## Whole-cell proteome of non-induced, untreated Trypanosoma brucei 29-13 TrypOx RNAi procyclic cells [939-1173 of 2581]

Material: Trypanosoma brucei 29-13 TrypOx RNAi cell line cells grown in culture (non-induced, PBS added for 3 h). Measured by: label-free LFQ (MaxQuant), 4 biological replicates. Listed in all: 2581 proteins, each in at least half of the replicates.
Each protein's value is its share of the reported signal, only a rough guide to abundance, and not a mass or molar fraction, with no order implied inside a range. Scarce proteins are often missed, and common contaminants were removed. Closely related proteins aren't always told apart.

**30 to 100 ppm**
symbol,description
10C8.340,"Fatty acid desaturase, putative"
10C8.390,Kinetoplast polyadenylation/uridylation factor 1
1F7.135,Present in the outer mitochondrial membrane proteome 22
1F7.250,Flagellar attachment zone protein 1 conserved domain-containing protein
1F7.275,Uncharacterized protein
25N14.200,"Small GTP-binding protein RAB6, putative"
28H13.140,"Transcription elongation factor S-II, putative"
28H13.415,"Enoyl-CoA hydratase/Enoyl-CoA isomerase/3-hydroxyacyl-CoA dehydrogenase, putative"
30J2.70,Pre-mRNA-processing factor 19
30M24.115,"Esterase, putative"
30M24.155,Phosducin domain-containing protein
CFAP44,Cilia- and flagella-associated protein 44
FEN1,Flap endonuclease 1
PPT1,Serine/threonine-protein phosphatase T
Q38CB5,
REH2,RNA editing associated helicase 2
Tb03.26J7.470,HotDog ACOT-type domain-containing protein
Tb03.26J7.650,"Dihydrolipoamide dehydrogenase, putative"
Tb03.27C5.510,START domain-containing protein 10
Tb03.28C22.1010,Peroxin-7
Tb03.3K10.170,Uncharacterized protein
Tb03.48K5.550,"Probable enoyl-CoA hydratase, mitochondrial"
Tb03.48K5.700,Generic methyltransferase
Tb03.48K5.760,"Oxidoreductase, putative"
Tb03.48K5.780,Uncharacterized protein
Tb03.48O8.470,"Serine/threonine-protein kinase, putative"
Tb03.5L5.700,Uncharacterized protein
Tb03.5L5.770,Uncharacterized protein
Tb04.1D20.850,"ATP-dependent RNA helicase, putative"
Tb04.26G5.500,Serine/threonine-protein phosphatase
Tb04.2L9.490,DNA topoisomerase I
Tb04.30O21.140,DNA-directed RNA polymerase subunit beta
Tb04.3I12.190,"Amino acid transporter, putative"
Tb04.3I12.400,"Cytochrome c oxidase VIII (COX VIII), putative"
Tb04.3M17.400,DNA-directed RNA polymerase subunit
Tb04.5D20.430,Acireductone dioxygenase (Fe(2+)-requiring)
Tb04.5D20.500,"Cell differentiation protein, putative"
Tb04.5E12.1160,AB hydrolase-1 domain-containing protein
Tb04.5E12.470,serine C-palmitoyltransferase
Tb04.5E12.940,"50S ribosomal protein L7Ae, putative"
Tb05.25N21.30,"Iron/ascorbate oxidoreductase family protein, putative"
Tb05.26K5.370,Uncharacterized protein
Tb05.26K5.80,Uncharacterized protein
Tb05.26K5.980,Macro domain-containing protein
Tb05.27M3.120,"Translation initiation factor, putative"
Tb05.27M3.360,Anaphase-promoting complex subunit 4-like WD40 domain-containing protein
Tb05.27M3.50,Uncharacterized protein
Tb05.28F8.30,"Choline/ethanolamine kinase, putative"
Tb05.28F8.790,UBX domain-containing protein
Tb05.29K2.650,Succinate dehydrogenase subunit
Tb05.29K2.820,"Protein phosphatase 1, regulatory subunit, putative"
Tb05.29K2.90,adenylate cyclase
Tb05.30H13.1000,protein-serine/threonine phosphatase
Tb05.30H13.220,GAF domain-containing protein
Tb05.30H13.310,V-type proton ATPase subunit a
Tb05.30H13.400,Nucleoside 2-deoxyribosyltransferase
Tb05.3C6.230,META domain containing protein
Tb05.3C6.740,RNA cytidine acetyltransferase
Tb05.3C6.770,Uncharacterized protein
Tb05.45E22.710,Serine/threonine-protein phosphatase
Tb05.6E7.260,"Vesicle-associated membrane protein, putative"
Tb05.6E7.90,Translation initiation factor beta propellor-like domain-containing protein
Tb06.26G9.1010,DUF2817 domain-containing protein
Tb06.26G9.200,"Importin-alpha re-exporter protein, putative"
Tb06.26G9.360,"UV excision repair RAD23 protein, putative"
Tb06.28P18.1000,Ribosome recycling factor domain-containing protein
Tb06.28P18.1010,"Eukaryotic translation initiation factor 4E, putative"
Tb06.28P18.1050,"Bystin, putative"
Tb06.2N9.700,"Intraflagellar transport (IFT) protein, putative"
Tb06.30P15.330,Transmembrane protein
Tb06.30P15.340,Uncharacterized protein
Tb06.30P15.410,Dynein regulatory complex subunit 3
Tb06.30P15.520,non-specific serine/threonine protein kinase
Tb06.30P15.540,"Mago nashi-like protein,putative"
Tb06.3D8.430,"Serine/threonine protein phosphatase, putative"
Tb06.4F7.170,Uncharacterized protein
Tb06.4F7.620,Reticulon-like protein
Tb06.4F7.930,sphinganine-1-phosphate aldolase
Tb06.4M18.1180,"RNA-binding protein, putative"
Tb06.4M18.120,AMP-dependent synthetase/ligase domain-containing protein
Tb06.5F5.200,"Calcium-binding protein, putative"
Tb07.13M20.190,Small nuclear ribonucleoprotein SmD1
Tb07.21H15.440,Uncharacterized protein
Tb07.21H15.560,Phosphatidylinositol 4-phosphate 5-kinase
Tb07.22O10.120,Uncharacterized protein
Tb07.22O10.380,Uncharacterized protein
Tb07.22O10.400,Dynamin-type G domain-containing protein
Tb07.22O10.860,Uncharacterized protein
Tb07.26A24.780,60S ribosomal protein-like
Tb07.26A24.90,Uncharacterized protein
Tb07.27E10.660,Sodium stibogluconate resistance protein
Tb07.27M11.570,Cilia- and flagella-associated protein 61 N-terminal domain-containing protein
Tb07.27M11.750,Leucine-rich repeat protein (LRRP)
Tb07.28B13.340,"TPR-repeat-containing chaperone protein DNAJ, putative"
Tb07.28B13.760,Flagellar attachment zone protein 1 conserved domain-containing protein
Tb07.29K4.310,"Dynein heavy chain, putative"
Tb07.2F2.580,ER membrane protein complex subunit 2
Tb07.2F2.590,"Peptidase T, putative"
Tb07.43M14.20,Eukaryotic translation initiation factor 4E type 6
Tb07.43M14.580,BAG domain-containing protein
Tb07.5F10.560,"Calpain-like cysteine peptidase, putative"
Tb07.5F10.850,Uncharacterized protein
Tb08.10J17.130,Uncharacterized protein
Tb08.10J17.170,Flagellum-adhesion glycoprotein
Tb08.11J15.720,GP-PDE domain-containing protein
Tb08.12O16.110,peptide-methionine (S)-S-oxide reductase
Tb08.25L8.90,"RNA-binding protein, putative"
Tb08.26A17.330,Uncharacterized protein
Tb08.26N11.420,Uncharacterized protein
Tb08.28A12.330,"Chaperone protein DnaJ, putative"
Tb08.28A12.350,"Calpain, putative"
Tb08.29H22.860,"RNA-binding protein, putative"
Tb08.29O4.240,Uncharacterized protein
Tb08.29O4.460,Uncharacterized protein
Tb08.29O9.320,HECT-type E3 ubiquitin transferase
Tb08.4A8.250,"Flagellar protofilament ribbon protein, putative"
Tb08.4A8.640,Uncharacterized protein
Tb09.160.0670,RanBP2-type domain-containing protein
Tb09.160.1180,Flagellar attachment zone protein 1 conserved domain-containing protein
Tb09.160.1240,Deoxyhypusine hydroxylase
Tb09.160.1250,Importin N-terminal domain-containing protein
Tb09.160.2050,mannosyl-glycoprotein endo-beta-N-acetylglucosaminidase
Tb09.160.4750,Uncharacterized protein
Tb09.160.5100,Methyltransferase domain-containing protein
Tb09.160.5170,Uncharacterized protein
Tb09.160.5200,GRAM domain-containing protein
Tb09.160.5550,"Calpain-like cysteine peptidase, putative"
Tb09.211.0140,"Chaperone protein DNAJ, putative"
Tb09.211.0610,Uncharacterized protein
Tb09.211.1400,Kinesin-like protein
Tb09.211.1550,"Chaperone protein DNAJ, putative"
Tb09.211.1650,Uncharacterized protein
Tb09.211.1880,Uncharacterized protein
Tb09.211.1900,Uncharacterized protein
Tb09.211.2530,Uncharacterized protein
Tb09.211.2560,"Nucleoside diphosphate kinase, putative"
Tb09.211.2830,"Iron-sulfur cluster assembly protein, putative"
Tb09.211.2970,Structural maintenance of chromosomes protein
Tb09.211.3370,RNA-binding protein
Tb09.211.3890,Uncharacterized protein
Tb09.211.4350,"Ribonuclease, putative"
Tb09.211.4360,Importin 1
Tb09.211.4780,Nucleoporin
Tb09.244.2560,"Kinesin, putative"
Tb09.244.2780,Uncharacterized protein
Tb10.05.0080,Glucosidase II subunit alpha
Tb10.05.0170,Serine/threonine-protein phosphatase 4 regulatory subunit 1
Tb10.05.0230,"Zinc metallopeptidase, putative"
Tb10.100.0130,Peroxisomal membrane protein PEX14
Tb10.26.0200,"Guanylate kinase, putative"
Tb10.389.0720,Uncharacterized protein
Tb10.389.1290,Nucleolar complex protein 2
Tb10.389.1360,Glutamate--cysteine ligase
Tb10.61.0160,Uncharacterized protein
Tb10.61.0440,"Peroxisome assembly protein, putative"
Tb10.61.1210,Methionine aminopeptidase
Tb10.61.1900,"Protein kinase, putative"
Tb10.61.2260,Intraflagellar transport protein 140
Tb10.61.2850,Uncharacterized protein
Tb10.61.2870,C-CAP/cofactor C-like domain-containing protein
Tb10.6k15.0490,"Mitochondrial intermediate peptidase, putative"
Tb10.6k15.0960,NADH dehydrogenase
Tb10.6k15.1510,Paraflagellar rod component
Tb10.6k15.1690,J domain-containing protein
Tb10.6k15.1820,CCR4-NOT transcription complex subunit 10
Tb10.6k15.1890,RanBD1 domain-containing protein
Tb10.6k15.2000,"Chaperone protein DNAJ, putative"
Tb10.6k15.2320,Ribosomal protein L1p/L10e family
Tb10.6k15.2780,"Ubiquitin fusion degradation protein, putative"
Tb10.6k15.2930,"GTPase activating protein, putative"
Tb10.70.0120,"COP-coated vesicle membrane protein erv25, putative"
Tb10.70.0370,Phosphomannomutase
Tb10.70.1660,Intraflagellar transport protein 122 homolog
Tb10.70.1720,"Dynein heavy chain, putative"
Tb10.70.1880,"ADP-ribosylation factor, putative"
Tb10.70.2155,Uncharacterized protein
Tb10.70.2800,Pumillo RNA binding protein PUF1
Tb10.70.2900,3-methyl-2-oxobutanoate dehydrogenase (2-methylpropanoyl-transferring)
Tb10.70.3750,Nuclear transmembrane protein
Tb10.70.3950,"RNA-binding protein, putative"
Tb10.70.4220,Uncharacterized protein
Tb10.70.4330,"ABC transporter, putative"
Tb10.70.4840,Uncharacterized protein
Tb10.70.5120,malate dehydrogenase
Tb10.70.5350,Tetratricopeptide repeat protein
Tb10.70.5950,"Calpain, putative"
Tb10.70.7770,Metaxin glutathione S-transferase domain-containing protein
Tb11.01.0260,"Exosome complex exonuclease RRP44, putative"
Tb11.01.1190,"ATP synthase, putative"
Tb11.01.1830,Bromo domain-containing protein
Tb11.01.1880,Uncharacterized protein
Tb11.01.1920,Large ribosomal subunit protein eL22
Tb11.01.1960,Uncharacterized protein
Tb11.01.2310,Uncharacterized protein
Tb11.01.2460,Uncharacterized protein
Tb11.01.2540,VHS domain-containing protein
Tb11.01.2550,Uncharacterized protein
Tb11.01.2780,Methylthioribose-1-phosphate isomerase
Tb11.01.3630,"Eukaryotic translation initiation factor 4E, putative"
Tb11.01.3640,"Acyl-coa dehydrogenase, putative"
Tb11.01.4880,Uncharacterized protein
Tb11.01.5195,Rhodanese domain-containing protein
Tb11.01.6360,"Metalloprotease, putative"
Tb11.01.6510,Uncharacterized protein
Tb11.01.6600,PUM-HD domain-containing protein
Tb11.01.6780,"Chaperone protein DNAJ, putative"
Tb11.01.6800,"1-acyl-sn-glycerol-3-phosphate acyltransferase protein, putative"
Tb11.01.6880,"Cytosolic coat protein, putative"
Tb11.01.7740,Soluble N-ethylmaleimide sensitive factor (NSF) attachment protein
Tb11.01.7750,ODAD1 central coiled coil region domain-containing protein
Tb11.01.8570,Cytoplasmic dynein 2 light intermediate chain 1
Tb11.02.0170,EF-hand domain-containing protein
Tb11.02.1860,Uncharacterized protein
Tb11.02.2510,Guanine nucleotide-binding beta subunit-like protein
Tb11.02.2840,DUF3456 domain-containing protein
Tb11.02.4040,"Protein transport protein Sec31, putative"
Tb11.02.4200,6-phosphogluconolactonase
Tb11.02.4550,mRNA (guanine-N(7))-methyltransferase
Tb11.02.4570,"Pumilio-repeat, RNA-binding protein, putative"
Tb11.02.4610,"Chromatin binding protein, putative"
Tb11.02.4620,Ribosome biogenesis protein BOP1 homolog
Tb11.02.5160,Uncharacterized protein
Tb11.02.5510,Uncharacterized protein
Tb11.02.5590,Uncharacterized protein
Tb11.03.0450,DNA-directed RNA polymerase subunit beta
Tb11.03.0540,"ABC transporter, putative"
Tb11.03.0760,Repressor activator protein 1
Tb11.18.0013,26S proteasome regulatory subunit RPN3
Tb11.47.0007,Uncharacterized protein
Tb11.55.0017,Uncharacterized protein
TB927.1.3200,"Phosphatase-like protein, putative"
TB927.1.5000,Uncharacterized protein
Tb927.5.1730,Ecotin-like protein 4
Tb927.5.1880,Ecotin-like protein 2
vtc4,Vacuolar transporter chaperone complex subunit 4